# BC017158 – Protein BC017158, Mus musculus [A0A0R4J0B5]

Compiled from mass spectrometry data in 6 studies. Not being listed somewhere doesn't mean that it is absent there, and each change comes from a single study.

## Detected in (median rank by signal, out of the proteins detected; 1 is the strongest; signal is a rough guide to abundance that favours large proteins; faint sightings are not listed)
- cortical astrocytes [no. 2500 of 6500 (1 study)]
- midbrain [no. 2200 of 5100 (1 study)]
- Hepa 1-6 cells [no. 2100 of 4500 (1 study)]
- N9 microglia [no. 2700 of 6300 (1 study)]
- NSC-34 cells [no. 2900 of 6300 (1 study)]
- thalamus [no. 3500 of 8800 (1 study)]
- aorta [no. 3100 of 4800 (1 study)]

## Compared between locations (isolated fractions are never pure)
- liver vs brain, in Mus musculus: 1.7-fold higher (n=2)